# nebulin-related anchoring protein (NRAP), Sus scrofa

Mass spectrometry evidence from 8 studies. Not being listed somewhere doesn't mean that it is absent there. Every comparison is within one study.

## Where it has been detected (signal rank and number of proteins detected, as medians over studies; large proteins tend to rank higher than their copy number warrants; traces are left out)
* longissimus dorsi muscle: rank 450 of 5100 (1 study)
* left ventricle: rank 540 of 5000 (1 study)
* right atrium: rank 590 of 5200 (1 study)
* right ventricle: rank 620 of 5000 (1 study)
* left atrium: rank 660 of 5200 (1 study)
* skeletal muscle: rank 570 of 3000 (1 study)
* heart: rank 560 of 2400 (1 study)
* heart: rank 530 of 1400 (1 study)
* heart left ventricle: rank 740 of 2400 (2 studies, 540 to 940)
* jejunum: rank 2300 of 3500 (1 study)